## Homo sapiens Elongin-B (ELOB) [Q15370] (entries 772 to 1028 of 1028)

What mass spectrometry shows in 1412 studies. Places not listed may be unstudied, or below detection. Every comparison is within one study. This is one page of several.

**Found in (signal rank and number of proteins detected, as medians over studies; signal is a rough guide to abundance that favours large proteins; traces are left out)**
- muscle-tendon tissue | #1900 of 3000 (1 study)
- HFFF-TERT fibroblasts (Homo sapiens with human cytomegalovirus) | #2600 of 5800 (1 study)
- C-28/I2 cells | #2100 of 3800 (1 study)
- small airway | #1800 of 2600 (1 study)
- KBM-7 cells | #3100 of 7500 (1 study)
- trophectoderm stem cells | #2000 of 3000 (1 study)
- THP-1 macrophages (Homo sapiens with Vaccinia virus) | #3000 of 7200 (1 study)
- intracellular in epithelial cells (Pseudomonas aeruginosa with Homo sapiens) | #2300 of 4200 (1 study)
- acute myeloid leukemia cells | #2400 of 4300 (1 study)
- 92-1 cells | #2000 of 2900 (1 study)
- 3D bone model | #2200 of 3300 (1 study)
- thoracic aorta | #3100 of 6800 (1 study)
- PEO1 cells | #3000 of 6300 (1 study)
- cervical squamous cell carcinoma cells | #3000 of 6300 (1 study)
- skull bone marrow | #2500 of 4300 (1 study)
- VL-17A cells | #3000 of 6100 (1 study)
- hematopoietic stem cells | #2300 of 3500 (1 study)
- transplanted colon organoids | #2700 of 4700 (1 study)
- retinal pigment epithelium | #3300 of 7100 (1 study)
- metastatic pancreatic ductal adenocarcinoma tumor | #3400 of 7000 (1 study)
- peripheral blood leukocytes | #2600 of 4100 (1 study)
- temporal artery | #2700 of 4200 (1 study)
- pleura | #3100 of 5500 (1 study)
- NCI-H929 cells | #4300 of 8500 (1 study)
- JJN-3 cells | #4500 of 8400 (1 study)
- urothelial cells | #4600 of 7500 (1 study)
- urothelial cells (Homo sapiens with BK polyomavirus) | #4600 of 7500 (1 study)
- LM2 cells | #4600 of 7400 (1 study)
- renal proximal tubular epithelial cells (Homo sapiens with BK polyomavirus) | #5100 of 7500 (1 study)
- renal proximal tubular epithelial cells | #5100 of 7500 (1 study)
- hippocampal graft (Homo sapiens with Mus musculus) | #5300 of 7600 (1 study)

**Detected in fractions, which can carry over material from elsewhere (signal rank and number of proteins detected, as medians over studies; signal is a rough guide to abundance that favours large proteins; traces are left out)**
- MCF7 cells, cytosol | #60 of 810 (1 study)
- MIA PaCa-2 cells, soluble fraction | #190 of 2000 (1 study)
- HEK293F cells, cytosol | #280 of 2900 (1 study)
- BEAS-2B cells, cytoplasm | #330 of 3800 (1 study)
- THP-1 macrophages, culture medium | #160 of 820 (2 studies, 79 to 230)
- K562 cells, lysosomal insoluble fraction | #330 of 3600 (1 study)
- BxPC-3 cells, culture medium | #280 of 2600 (1 study)
- MDA-MB-231 cells, cytosol | #410 of 4200 (1 study)
- IMR-90 cells, soluble fraction | #550 of 7100 (1 study)
- LS1034 cells, culture medium | #500 of 5700 (1 study)
- HD-MB03 cells, nucleus | #320 of 2200 (1 study)
- 16HBE14o- cells, microvesicles | #450 of 3800 (1 study)
- SW480 cells, culture medium | #520 of 5100 (1 study)
- K562 cells, lysosomes | #460 of 3700 (1 study)
- IMR-90 cells, insoluble fraction | #670 of 7300 (1 study)
- HEK293 cells, soluble fraction | #520 of 4300 (1 study)
- BLaER1 cells, chromatin | #550 of 4800 (1 study)
- umbilical vein endothelial cells, mitochondria (Homo sapiens with Acinetobacter baumannii) | #410 of 2600 (1 study)
- fibroblasts, culture medium | #350 of 1700 (1 study)
- PANC-1 cells, culture medium | #450 of 2800 (1 study)
- HCT116 cells, cytoplasm | #480 of 3200 (1 study)
- iPSC-derived astrocytes, culture medium | #500 of 3100 (1 study)
- HUVEC, culture medium | #500 of 3100 (1 study)
- HEK293 cells, culture medium | #500 of 2500 (1 study)
- brain microvascular endothelial cells, culture medium | #410 of 1700 (1 study)
- Expi293F cells, extracellular vesicles | #550 of 2900 (1 study)
- U937 cells, culture medium | #480 of 2100 (1 study)
- substantia nigra, neuromelanin granules | #450 of 1800 (1 study)
- HEK293 cells, cytosol | #630 of 3500 (1 study)
- 16HBE14o- cells, microvesicles (Homo sapiens with Mycobacteroides abscessus) | #720 of 4500 (1 study)
- neuroblastoma xenograft, plasma membrane | #700 of 4300 (1 study)
- MIA PaCa-2 cells, culture medium | #550 of 2600 (2 studies, 420 to 670)
- SK-N-BE(2)-C cells, plasma membrane | #760 of 4900 (1 study)
- KE-37 cells, centrosomes | #600 of 3000 (1 study)
- neutrophils, cytosol | #430 of 1500 (1 study)
- MEG-01 cells, secretome | #540 of 2300 (1 study)
- pancreatic ductal adenocarcinoma cells, secretome | #620 of 3100 (1 study)
- NGP cells, plasma membrane | #830 of 5500 (1 study)
- WI-26 fibroblasts, culture medium | #540 of 2000 (1 study)
- HL-60 cells, nucleus | #520 of 1900 (1 study)
- SiHa cells, cytoplasm | #580 of 2200 (1 study)
- colorectal cancer organoids, culture medium | #750 of 3700 (1 study)
- HNSCC cell lines, culture medium | #680 of 3000 (1 study)
- brain white matter, myelin | #860 of 4600 (1 study)
- BEAS-2B cells, nucleus | #760 of 3600 (1 study)
- Jurkat cells, extracellular vesicles | #820 of 4100 (2 studies, 300 to 1300)
- retina, lysis buffer extract | #850 of 4400 (1 study)
- C-33 A cells, cytoplasm | #620 of 2300 (1 study)
- HEK293 cells, nucleoplasm | #820 of 4000 (1 study)
- pancreatic stellate cells, culture medium | #590 of 2100 (1 study)
- IMR-5 cells, plasma membrane | #880 of 4500 (1 study)
- SH-SY5Y cells, plasma membrane | #900 of 4600 (1 study)
- foreskin fibroblasts, cytoplasm | #1000 of 5900 (1 study)
- U2OS cells, microtubule-enriched residue | #720 of 2800 (1 study)
- U2OS cells, mitochondria-enriched membranes | #850 of 3900 (1 study)
- fetal cortex cerebroids, cellular CHAPS-soluble fraction | #720 of 2700 (1 study)
- SK-N-AS cells, plasma membrane | #930 of 4400 (1 study)
- PANC-1 cells, extracellular vesicles | #710 of 2500 (1 study)
- fibroblasts, cytosol | #1100 of 6100 (1 study)
- HCT116 cells, culture medium | #690 of 2400 (1 study)
- vascular smooth muscle cells, extracellular vesicles | #890 of 3900 (1 study)
- LAPC-4 cells, extracellular vesicles | #1100 of 5600 (1 study)
- lung cancer cell lines, culture medium | #940 of 4100 (1 study)
- spinal cord, synaptoneurosomes | #1100 of 5500 (1 study)
- NBL-S cells, plasma membrane | #1000 of 4800 (1 study)
- naive pluripotent stem cells, chromatin | #1100 of 5600 (1 study)
- iPSC-derived cortical neurons, insoluble fraction | #860 of 3200 (1 study)
- MOLM-14 cells, extracellular vesicles | #810 of 2800 (1 study)
- cerebral cortex, synaptoneurosomes | #1100 of 5400 (1 study)
- engineered vascular tissue, soluble extract | #1400 of 8100 (1 study)
- HCT116 cells, nucleus | #930 of 3500 (1 study)
- HEK293 cells, Sarkosyl-soluble fraction | #920 of 3300 (1 study)
- fibroblasts, cytosol (Homo sapiens with Murine respirovirus) | #1200 of 5900 (1 study)
- nasal epithelial cells, mucus | #1000 of 4000 (1 study)
- white matter, extracellular vesicles | #950 of 3500 (1 study)
- bronchial epithelial cells, mucus | #1000 of 4000 (1 study)
- Kelly cells, plasma membrane | #940 of 3400 (1 study)
- RPMI 8226 cells, cell surface | #950 of 3400 (1 study)
- H1299 cells, nuclear inclusions | #970 of 3300 (1 study)
- HEK293T cells, extracellular vesicles | #1100 of 4200 (1 study)
- pancreatic cancer cell lines, culture medium | #1100 of 4100 (1 study)
- engineered vascular tissue, ECM-enriched extract (guanidine) | #1500 of 7800 (1 study)
- NLF cells, plasma membrane | #1100 of 4300 (1 study)
- cerebral cortex, microvessels | #1400 of 6100 (1 study)
- iPSC-derived astrocytes, extracellular vesicles | #1100 of 3600 (1 study)
- LNCaP cells, extracellular vesicles | #1100 of 3800 (1 study)
- NB-EBC1 cells, plasma membrane | #1300 of 5000 (1 study)
- K562 cells, NP-40-soluble fraction | #1300 of 5400 (1 study)
- colorectal cancer cell lines, culture medium | #1200 of 4100 (1 study)
- A549 cells, late endosomes (Homo sapiens with Influenza A virus) | #1600 of 7200 (1 study)
- HEK293 cells, mitochondria | #1600 of 7000 (2 studies, 1300 to 1900)
- hippocampus, lysis buffer extract | #1300 of 4300 (1 study)
- A549 cells, early endosomes (Homo sapiens with Influenza A virus) | #1700 of 7400 (1 study)

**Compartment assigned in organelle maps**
- cytoplasm (UniProt gives nucleus) | MRC-5 cells, fibroblasts
- cytosol (UniProt gives nucleus) | U2OS cells, NCI-H2009 cells, HFFF2 cells, SGBS adipocytes, A549 cells

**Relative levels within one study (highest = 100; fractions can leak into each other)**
- SIG-M5 cells 100, PL-21 cells 92, Mono-Mac-6 cells 89, MM1 cells 84, down to Kasumi-1 cells 45
- NUGC cells 100, HFE cells 97, MKN cells 48
- RPE1 cells 100, U2OS cells 85, HCT116 cells 59, HEK293T cells 54
- PH5CH hepatocytes 100, SNU-387 cells 96, HLE cells 81, SNU-182 cells 72, down to HepG2 cells 34
- MCF7 cells 100, NCI-H2030 cells 86, A431 cells 64, NCI-H1975 cells 61, down to Jurkat cells 42
- AsPC-1 cells 100, HPAC cells 96, SW1990 cells 76, Panc 10.05 cells 72, down to MIA PaCa-2 cells 42
- PH5CH-LTm cells 100, PH5CM-LTb1 cells 81, PH5CH cells 76, SNU-387 cells 72, down to HepG2 cells 26
- reticulocytes 100, red blood cells 37, bone marrow reticulocytes 29
- fractions of HEK293T cells: whole 100, microsomes 72, REEP5-positive ER membrane vesicles 33
- fractions of HEK293T cells: whole 100, microsomes 68, SEC61b-positive ER membrane vesicles 32

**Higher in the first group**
- PeS-9 (4 µM, 48 h) vs DMSO vehicle — human 22Rv1 prostate cancer cells — 1.9× (n=3)
- ITM2B knockdown vs control — migrasomes purified from human 786-O renal carcinoma cells — 1.6× (n=3)
- EBV infection (2 days) vs uninfected — primary B cells isolated from human peripheral blood and cultured — 1.4× (n=3)
- EBV infection (4 days) vs uninfected — primary B cells isolated from human peripheral blood and cultured — 1.5× (n=3)
- EBV infection (7 days) vs uninfected — primary B cells isolated from human peripheral blood and cultured — 1.5× (n=3)
- EBV infection (28 days) vs uninfected — primary B cells isolated from human peripheral blood and cultured — 1.6× (n=3)
- activated platelet-rich plasma vs platelet-poor plasma — blood plasma fractions of elderly patients after depletion of abundant proteins — 3.8× (n=32)
- SARS-CoV-2 infection (24 h) vs mock — human Calu-3 cells — 1.4× (n=3)
- 48 h after BCR stimulation vs before stimulation — primary chronic lymphocytic leukemia B cells from peripheral blood of patients, cultured ex vivo — 1.5× (n=6)
- 96 h after BCR stimulation vs before stimulation — primary chronic lymphocytic leukemia B cells from peripheral blood of patients, cultured ex vivo — 1.9× (n=6)
- cortical organoids (IDMA medium) vs undifferentiated iPSCs — 10-week cortical organoids differentiated from human induced pluripotent stem cells vs human induced pluripotent stem cells (UCLiOO017-A-1 line) — 2.3× (n=3)
- cortical organoids (BrainPhys medium) vs undifferentiated iPSCs — 10-week cortical organoids differentiated from human induced pluripotent stem cells vs human induced pluripotent stem cells (UCLiOO017-A-1 line) — 1.5× (n=3)
- Barrett's esophagus vs normal esophagus — esophageal biopsies from humans — 2.2× (n=5)
- neoplastic parenchyma vs histologically healthy acinar parenchyma — microdissected parenchymal regions of pancreas from pancreatic ductal adenocarcinoma patients — 1.7× (n=9)
- heat shock vs control — crude chromatin fraction of human HEK293 cells — 1.9× (n=3)
- heat shock followed by recovery vs control — crude chromatin fraction of human HEK293 cells — 1.8× (n=3)
- MLN4924 vs DMSO in cysteine-free medium — human HEK293T cells — 1.5× (n=4)
- Inflachromene (5 days) vs untreated — proliferative early-passage human IMR90 lung fibroblasts — 1.6× (n=3)
- day 10 vs day 0 of neuronal differentiation — H9 human embryonic stem cells differentiating into induced neurons by NGN2 induction — 1.4× (n=2)
- day 60 vs day 5 of maturation, wild type — human iPSC-derived cardiomyocytes — 3.3× (n=3)
- RUNX1 depletion vs control — RNA-crosslinked protein interphase (OOPS) from human KU812 cells — 1.4× (n=3)
- lung adenocarcinoma vs matched adjacent normal lung — surgically resected lung tissue from lung adenocarcinoma patients — 1.8× (n=22)
- classical Hodgkin lymphoma cells vs small lymphocytic lymphoma cells — laser-microdissected cells from FFPE lymph node tissue of a patient with composite lymphoma — 2.1× (n=4, technical repeats)
- palbociclib (7 days) vs DMSO — serum-free culture medium of human MDA-MB-231 breast cancer cells — 1.4× (n=3)
- formalin-fixed paraffin-embedded vs fresh frozen preservation — WHO grade I meningioma tumour tissue from patients — 3.1× (n=8)
- 3D neurosphere culture vs 2D monolayer culture — iPSC-derived neural stem cells from human donors — 1.4× (n=5)
- acinar cell carcinoma vs normal — formalin-fixed paraffin-embedded pancreas tissue from people — 2.2× (n=9)
- pancreatoblastoma vs normal — formalin-fixed paraffin-embedded pancreas tissue from people — 2.9× (n=9)
- pancreatic ductal adenocarcinoma vs normal — formalin-fixed paraffin-embedded pancreas tissue from people — 2.4× (n=9)
- TBXT-inhibiting DARPin D4 vs control DARPin E3_5, both with IGFBP3 knockout — human UM-Chor1 chordoma cells expressing Cas9 — 1.5× (n=3)

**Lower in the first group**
- CR-1-31-B (10 nM, 36 h) vs DMSO — BRAF-inhibitor-resistant human A375R melanoma cells selected with PLX4032 — 1.5× (n=4)
- adipogenic differentiation (14 days) vs undifferentiated — human bone marrow-derived mesenchymal stromal cells expanded in culture — 1.7× (n=5)
- bone marrow (immature) reticulocytes vs circulating reticulocytes — human bone marrow reticulocytes vs human circulating reticulocytes isolated from peripheral blood — 3.5× (n=4)
- c9+FTLD-TDP vs healthy control — brain tissue from human donors — 1.6× (n=10)
- prototypic OROV BeAn infection vs mock — brain organoids derived from human induced pluripotent stem cells — 1.6× (n=3)
- conversion into adipocyte-like cells vs non-converted fibroblasts — normal human dermal fibroblasts cultured in vitro — 2.1× (n=6)
- rosiglitazone vs solvent control — adipocytes differentiated in culture from stromal vascular fraction cells of human subcutaneous adipose tissue — 1.6× (n=7)
- cerebral amyloid angiopathy vs non-demented controls (Braak 0-3) — frontal cortex tissue homogenates from human donors — 1.6× (n=5)
- narciclasine (24 h) vs DMSO — human HMC3 microglial cells — 1.6× (n=3)
- Torin2 (24 h) vs DMSO — human HMC3 microglial cells — 1.6× (n=3)
- MERS-CoV infection (24 h) vs mock — human Huh7 hepatoma cells — 1.3× (n=3)
- day 7 vs day 0 of differentiation — human imBMEP-A immortalized bone marrow erythroid progenitor cells — 2.1× (n=8)
- ATG12 knockout vs wild type — day-12 induced neurons derived from human H9 embryonic stem cells — 1.4× (n=3)
- Torin vs untreated, in quintuple ER-phagy receptor knockout — day-12 induced neurons derived from human H9 embryonic stem cells — 1.5× (n=3)
- day 60 vs day 5 of maturation, cTnC D65A mutant — human iPSC-derived cardiomyocytes — 4.5× (n=3)
- ATP6V1E1 knockdown vs non-targeting control — lysosomes isolated by Lyso-IP from human K562 CRISPRi cells (total lysosomal extract) — 1.4× (n=3)
- differentiation day 3 (72 h) vs proliferating myoblasts (day -1) — immortalized human KM155C25 skeletal muscle satellite cells — 1.4× (n=3)
- differentiation day 4 (96 h) vs proliferating myoblasts (day -1) — immortalized human KM155C25 skeletal muscle satellite cells — 1.5× (n=3)
- co-culture with neural progenitor cells vs spheroids alone — human MCF-7 breast cancer cells FACS-sorted from 3D spheroids — 2.1× (n=4)
- erythrocytes vs circulating reticulocytes — human erythrocytes isolated from peripheral blood vs human circulating reticulocytes isolated from peripheral blood — 2.7× (n=4)
- 2 days after wounding vs 1 day after wounding — full-thickness skin biopsies from leg wounds of healthy older adults — 1.3× (n=14)
- SW620 vs SW480 cells — human SW620 colorectal adenocarcinoma cells vs human SW480 colorectal adenocarcinoma cells — 1.3× (n=3)
- DON plus prostratin vs untreated — human U1 promonocytic cells latently infected with HIV-1 — 1.3× (n=3)
- reconditioning with whole blood vs decellularized — tissue-engineered human veins — 1.5× (n=15)

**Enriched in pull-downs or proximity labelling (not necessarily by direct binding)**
- FLAG-SPSB1 pull-down vs empty vector pull-down — anti-FLAG pull-downs from human 293FT cells — quantified only in SPSB1 bait (n=4)
- CLN3-HA pull-down under starvation vs control pull-down — anti-HA immunoprecipitates from human ARPE19 cells with doxycycline-inducible CLN3-HA — 3.6× (n=3)
- sHA1 pull-down vs biotin alone — pull-downs with NeutrAvidin beads from lysates of human bone marrow stromal cells — 2.2× (n=5)
- 6psHA pull-down vs biotin alone — pull-downs with NeutrAvidin beads from lysates of human bone marrow stromal cells — 3.2× (n=5)
- ppsHA pull-down vs biotin alone — pull-downs with NeutrAvidin beads from lysates of human bone marrow stromal cells — 2.4× (n=5)
- 3xFLAG-AMBRA1 pull-down vs 3xFLAG alone — anti-FLAG pull-downs from human BT-12 atypical teratoid rhabdoid tumor cells — 6.7× (n=5)
- 3xFLAG-AMBRA1 pull-down vs 3xFLAG alone, both with pevonedistat — anti-FLAG pull-downs from human BT-12 atypical teratoid rhabdoid tumor cells — 9.4× (n=5)
- 3xFLAG-AMBRA1 pull-down vs 3xFLAG alone — anti-FLAG pull-downs from human BT-16 atypical teratoid rhabdoid tumor cells — 5× (n=5)
- 3xFLAG-AMBRA1 pull-down vs 3xFLAG alone, both with pevonedistat — anti-FLAG pull-downs from human BT-16 atypical teratoid rhabdoid tumor cells — 7.9× (n=5)
- 3xFLAG-AMBRA1 pull-down vs 3xFLAG alone — anti-FLAG pull-downs from human CHLA-06 atypical teratoid rhabdoid tumor cells — 7.8× (n=5)
- 3xFLAG-AMBRA1 pull-down vs 3xFLAG alone, both with pevonedistat — anti-FLAG pull-downs from human CHLA-06 atypical teratoid rhabdoid tumor cells — 5.1× (n=5)
- 3xFLAG-AMBRA1 pull-down vs 3xFLAG alone — anti-FLAG pull-downs from human CHLA-266 atypical teratoid rhabdoid tumor cells — 7× (n=5)
- 3xFLAG-AMBRA1 pull-down vs 3xFLAG alone, both with pevonedistat — anti-FLAG pull-downs from human CHLA-266 atypical teratoid rhabdoid tumor cells — 9.1× (n=5)
- GST-full-length SOCS1 pull-down vs GST alone — GST pull-downs from human cell lysates — 68× (n=3)
- FLAG-BAD pull-down vs empty vector pull-down — anti-FLAG pull-downs from human HCT116 colon cancer cells — 2.5× (n=6)
- FLAG-SOCS1 pull-down vs empty vector pull-down — anti-FLAG pull-downs from human HCT116 cells — 5.4× (n=6)
- RBM42-APEX2 pull-down vs parental control without APEX2, untreated — streptavidin pull-downs of biotinylated nuclear proteins from human HCT116 cells — quantified only in RBM42-APEX2 untreated (n=3)
- RBM42-APEX2 pull-down vs parental control without APEX2, both etoposide-treated — streptavidin pull-downs of biotinylated nuclear proteins from human HCT116 cells — quantified only in RBM42-APEX2 etoposide (n=3)
- One-STrEP-LGP2 pull-down vs One-STrEP-Cherry pull-down — Strep-tag pull-downs from human HEK293 cells — quantified only in LGP2 bait (n=3)
- NEDD8 bait vs empty beads — affinity enrichments from human HEK293 cell extracts — 12× (n=3)
- pS65-NEDD8 bait vs empty beads — affinity enrichments from human HEK293 cell extracts — 14× (n=3)
- non-hydrolyzable pS65-NEDD8 bait vs empty beads — affinity enrichments from human HEK293 cell extracts — 8× (n=3)
- ubiquitin bait vs empty beads — affinity enrichments from human HEK293 cell extracts — 8.1× (n=3)
- pS65-ubiquitin bait vs empty beads — affinity enrichments from human HEK293 cell extracts — 3× (n=3)
- full-length RNPS1-TurboID vs NLS-TurboID control — streptavidin pull-downs of biotinylated proteins from human HEK293 Flp-In T-REx cells expressing FLAG-TurboID constructs — quantified only in RNPS1 full-length (n=4)
- EPOP wild-type pull-down vs GFP alone — anti-FLAG pull-downs from human HEK293 cells stably expressing FLAG-HA-EPOP vs anti-FLAG pull-downs from human HEK293 cells stably expressing FLAG-HA-GFP — 31× (n=4)
- EPOP C-terminal mutant pull-down vs GFP alone — anti-FLAG pull-downs from human HEK293 cells stably expressing FLAG-HA-EPOP vs anti-FLAG pull-downs from human HEK293 cells stably expressing FLAG-HA-GFP — 130× (n=4)
- BioID2-RPA3 pull-down vs parental cells without bait, untreated — streptavidin pull-downs of biotinylated proteins from human HEK293 Flp-In T-REx cells — quantified only in RPA3 untreated (n=3)
- Drp1 nanotrap D63 pull-down vs GFP-Trap control — anti-Drp1 nanotrap and GFP-Trap pull-downs from soluble lysates of human HEK293 cells — 4.2× (n=3)
- FLAG-TOM20 pull-down vs control pull-down — anti-FLAG pull-downs of mitochondria from human HEK293 Flp-In T-REx cells — 2.7× (n=4)
- GFP-NRBP1 pull-down vs wild-type cells (no GFP), untreated — anti-GFP pull-downs from human HEK293 cells — 510× (n=5, technical repeats)
- GFP-NRBP1 pull-down vs wild-type cells (no GFP), both treated with 0.5 M sorbitol for 30 min — anti-GFP pull-downs from human HEK293 cells — 510× (n=5, technical repeats)
- HA-CCDC127 pull-down vs mock, both in FAM136A knockout cells — anti-HA immunoprecipitates from human HEK293 Flp-In T-REx FAM136A knockout cells grown on glucose — quantified only in HA-CCDC127 (n=4)
- ASH2L IP vs IgG control IP — endogenous immunoprecipitations from human HEK293T cells — quantified only in ASH2L IP (n=3)
- FLAG-SCRIB pull-down vs control pull-down — anti-FLAG pull-downs from human HEK293T cells — 13× (n=9)
- ubiquitin pull-down vs empty beads — Strep-Tactin pull-downs from human HEK293T cell lysate — 8.6× (n=3)
- FLAG-STREP-Elongin-C/MYC-Elongin-B pull-down vs FLAG-STREP empty vector pull-down — anti-FLAG/STREP affinity purifications from human HEK293T cells — 2700× (n=3)
- TOMM22-FLAG pull-down vs empty vector pull-down — anti-FLAG pull-downs from mitochondria of human HEK293T cells — 4.7× (n=4)
- TOMM22-FLAG pull-down vs empty vector pull-down, both after tBu-PhoX crosslinking — anti-FLAG pull-downs from mitochondria of human HEK293T cells — 11× (n=5)
- 3xFLAG-SidL-H571A pull-down vs 3xFLAG-GFP pull-down — anti-FLAG pull-downs from human HEK293T cells transfected with 3xFLAG-tagged constructs — quantified only in SidL-H571A bait (n=3)
- MCP-BEL1-VP16x2 pull-down vs unfused MCP pull-down — anti-FLAG pull-downs from human HEK293T cells expressing dCas9 and a CXCR4-targeting gRNA — 2.3× (n=4)
- MCP-VP16x2-BEL1 pull-down vs unfused MCP pull-down — anti-FLAG pull-downs from human HEK293T cells expressing dCas9 and a CXCR4-targeting gRNA — 2.2× (n=4)
- MCP-VIRF2-ICP4-11-MLLx3 pull-down vs unfused MCP pull-down — anti-FLAG pull-downs from human HEK293T cells expressing dCas9 and a CXCR4-targeting gRNA — 2.2× (n=4)
- FLAG-BAD pull-down vs empty vector pull-down — anti-FLAG pull-downs from human HKE3 colon cancer cells — 2.3× (n=6)
- FLAG-SOCS1 pull-down vs empty vector pull-down — anti-FLAG pull-downs from human HKE3 cells — 7.4× (n=6)
- GFP-LSD1 pull-down vs control pull-down — anti-GFP pull-downs from nuclear extracts of human K562 cells — 3.7× (n=3)
- ERα BAR vs no-primary-antibody control — BAR pull-downs from human MCF7 cells — quantified only in ERα BAR (n=3)
- BioID2-NRBP1 pull-down vs BioID2 alone — streptavidin pull-downs of biotinylated proteins from human MDA-MB-231 cells expressing myc-BioID2, grown with biotin — 220× (n=3)
- Flag-VHL pull-down vs control pull-down — anti-FLAG pull-downs from human RCC4 cells — 55× (n=3)
- TwinStrep-CCT5 pull-down vs mock translation — StrepTactin pull-downs from in vitro translation reactions in rabbit reticulocyte lysate — quantified only in CCT5 bait (n=3)
- UltraID-wild-type HOIP vs cells without UltraID — streptavidin pull-downs of biotinylated proteins from human T cells — 7.5× (n=2)
- HA-RPB3 pull-down vs untagged control pull-down — anti-HA pull-downs of the chromatin fraction from human U2OS SPT6-AID cells — quantified only in HA-RPB3 control (n=3)
- anti-SUMO2/3 IP vs control IgG IP, in wild-type cells — immunoprecipitates from human U2OS cells — quantified only in WT SUMO2/3 IP (n=3)

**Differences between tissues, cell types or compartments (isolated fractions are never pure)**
- isolated cerebral vessels vs bulk cortical tissue — cortical brain tissue of healthy adult humans — 4.5× lower (n=4)
- fibroblastic foci vs IPF alveoli — laser-capture microdissected formalin-fixed lung tissue from humans — 2.5× higher (n=12)
- nuclear vs cytoplasmic fraction, mock-infected — Homo sapiens foreskin fibroblasts — 3× lower (n=3)
- microsomes vs cell lysate — human HEK293T cells expressing cleavable epitope-tagged REEP5 — 1.4× lower (n=3)
- microsomes vs cell lysate — human HEK293T cells expressing cleavable epitope-tagged SEC61b — 1.4× lower (n=3)
- hepatic stellate cells vs hepatocytes — Homo sapiens — 5.2× higher (n=3)
- HepG2 cells vs PH5CH hepatocytes — Homo sapiens — 2.7× lower (n=3)
- KURAMOCHI vs OVSAHO cells — Homo sapiens — 1.6× higher (n=6)
- KURAMOCHI vs NIHOVCAR3 cells — Homo sapiens — 1.9× higher (n=6)
- liver sinusoidal endothelial cells vs hepatocytes — Homo sapiens — 3.5× higher (n=3)
- MoVes vs small EVs — extracellular vesicles from human MDA-MB-231 breast cancer cells — 1.6× higher (n=3)
- stroma vs tumor epithelium — Homo sapiens — 1.7× lower (n=15)
- PC3 vs 22RV1 cells, both vehicle controls in full medium — Homo sapiens — 1.8× lower (n=2)
- small extracellular vesicles vs cell lysate — human SW480 colorectal cancer cells — 1.7× lower (n=3)